CELE_Y67D2.7 – Early ELOngation arrest, Caenorhabditis elegans

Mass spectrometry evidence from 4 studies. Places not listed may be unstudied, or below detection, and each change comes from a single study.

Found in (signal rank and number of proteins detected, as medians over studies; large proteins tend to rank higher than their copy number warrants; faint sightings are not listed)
* gonad [rank 1800 of 2700 (1 study)]
* whole organism [rank 2400 of 4500 (1 study)]

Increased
* UV-B (60 mJ/cm2, 6 h) vs mock treatment, in whole L1 larvae of Caenorhabditis elegans lin-52(n771) mutants: 1.7× (n=5)
* day 5 vs day 1 of adulthood, wild type, in whole adult C. elegans worms: 1.7× (n=4)
* day 15 vs day 1 of adulthood, wild type, in whole adult C. elegans worms: 1.7× (n=4)